Title: NDUFS1 (NADH-ubiquinone oxidoreductase 75 kDa subunit, mitochondrial) in Macaca fascicularis

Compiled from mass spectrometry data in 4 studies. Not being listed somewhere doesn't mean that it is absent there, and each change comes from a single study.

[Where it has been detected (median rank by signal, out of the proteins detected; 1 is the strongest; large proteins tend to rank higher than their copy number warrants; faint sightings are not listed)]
sperm | #81 of 1500 (1 study)
cerebral cortex | #180 of 5300 (1 study)
spinal cord | #270 of 5200 (1 study)
liver | #540 of 4300 (1 study)

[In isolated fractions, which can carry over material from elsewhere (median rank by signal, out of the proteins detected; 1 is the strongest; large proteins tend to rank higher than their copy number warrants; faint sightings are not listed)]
cerebral cortex, synaptosomes | #52 of 7900 (1 study)